Title: Paracoccidioides brasiliensis PADG_01407 – 40S ribosomal protein

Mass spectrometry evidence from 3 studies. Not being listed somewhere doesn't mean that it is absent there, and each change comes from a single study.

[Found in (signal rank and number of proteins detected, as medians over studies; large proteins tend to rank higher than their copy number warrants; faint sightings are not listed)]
- yeast cells — #110 of 1200 (1 study)
- cultured cells — #130 of 1000 (2 studies, 110 to 150)

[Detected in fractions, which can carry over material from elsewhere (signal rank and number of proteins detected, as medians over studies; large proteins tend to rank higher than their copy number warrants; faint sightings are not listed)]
- cultured cells, extracellular vesicles — #10 of 660 (1 study)